# Oryza sativa Os08g0176100 Phosphopantothenate--cysteine ligase 2

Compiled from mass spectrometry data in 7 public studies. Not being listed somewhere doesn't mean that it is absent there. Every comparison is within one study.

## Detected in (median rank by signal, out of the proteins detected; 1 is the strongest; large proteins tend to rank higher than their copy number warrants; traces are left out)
leaf (Oryza sativa with Magnaporthe oryzae)  rank 880 of 2300 (1 study)
seedling  rank 2200 of 4200 (1 study)
leaf  rank 3100 of 6800 (6 studies, 520 to 5800)